Danio rerio hmgb2b – High mobility group protein B2

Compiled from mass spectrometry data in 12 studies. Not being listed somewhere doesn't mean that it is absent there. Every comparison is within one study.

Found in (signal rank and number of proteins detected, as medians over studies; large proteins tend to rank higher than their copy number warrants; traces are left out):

• PAC2 cells — rank 210 of 6400 (1 study)
• testis — rank 96 of 1100 (1 study)
• sperm — rank 230 of 4700 (1 study)
• endothelial cells — rank 160 of 2000 (1 study)
• larval trunk — rank 450 of 5700 (1 study)
• atrium — rank 570 of 5300 (1 study)
• eye — rank 420 of 2700 (1 study)
• ventricle — rank 780 of 5000 (1 study)
• larva — rank 630 of 1300 (1 study)
• liver — rank 1300 of 5200 (1 study)
• embryo — rank 1400 of 2700 (2 studies, 250 to 2500)

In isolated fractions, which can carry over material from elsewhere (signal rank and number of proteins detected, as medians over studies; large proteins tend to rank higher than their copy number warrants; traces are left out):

• skeletal muscle, mitochondria — rank 280 of 1100 (1 study)

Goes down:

• day 28 (late stationary phase) vs day 4 (early exponential phase) [zebrafish PAC2 embryonic cell line cultured cells]: 1.6-fold (n=3)